## NF-kappa-B inhibitor beta (Nfkbib) in Rattus norvegicus

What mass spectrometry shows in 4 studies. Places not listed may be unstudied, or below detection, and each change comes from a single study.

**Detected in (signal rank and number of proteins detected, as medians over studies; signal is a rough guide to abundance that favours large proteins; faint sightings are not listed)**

PC12 cells: rank 1400 of 3900 (1 study)
INS-1E cells: rank 5300 of 10000 (1 study)
heart primordium: rank 5000 of 7200 (1 study)

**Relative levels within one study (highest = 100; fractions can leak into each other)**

fractions of INS-1E cells: cytoplasm 100, whole 41, nucleus 10, membranes 4

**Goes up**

iE-DAP with CDX vs iE-DAP alone, in rat alveolar macrophage NR8383 cells: 1.6× (n=4)

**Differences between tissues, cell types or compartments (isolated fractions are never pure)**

cytoplasm vs total lysate, in Rattus norvegicus INS-1E cells: 1.9× higher (n=3)
membrane fraction vs total lysate, in Rattus norvegicus INS-1E cells: 11× lower (n=3)
nucleus vs total lysate, in Rattus norvegicus INS-1E cells: 4.5× lower (n=3)